PBANKA_1357200 endoplasmic reticulum chaperone GRP170, putative, Plasmodium berghei

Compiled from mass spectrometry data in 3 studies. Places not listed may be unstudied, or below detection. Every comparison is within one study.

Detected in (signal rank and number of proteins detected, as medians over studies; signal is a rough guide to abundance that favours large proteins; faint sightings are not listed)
* schizonts; #37 of 1800 (1 study)
* zygotes; #63 of 1200 (1 study)
* salivary gland (Anopheles gambiae with Plasmodium berghei); #1600 of 3000 (1 study)

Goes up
* Plasmodium berghei infection vs uninfected [salivary glands of adult female Anopheles gambiae mosquitoes]: quantified only in P. berghei infected (n=3)